**Rattus norvegicus Single-stranded DNA-binding protein 3 (Ssbp3)**

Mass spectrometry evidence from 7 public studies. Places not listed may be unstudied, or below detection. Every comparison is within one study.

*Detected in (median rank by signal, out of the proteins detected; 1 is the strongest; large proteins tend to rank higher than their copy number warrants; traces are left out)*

• PC12 cells — no. 1600 of 3900 (1 study)
• thymus — no. 2100 of 3800 (1 study)
• INS-1 832/13 cells — no. 2200 of 3200 (1 study)
• lateral septum — no. 2600 of 3800 (1 study)
• hippocampus — no. 4600 of 6800 (2 studies, 3800 to 5400)

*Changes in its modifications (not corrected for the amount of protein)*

• S328 phosphorylation (Q9R050): hyperosmotic stress vs untreated — differentiated rat L6 myotubes — 2.5x higher (n=3)
• T333 phosphorylation (Q9R050): hyperosmotic stress vs untreated — differentiated rat L6 myotubes — 1.7x higher (n=3)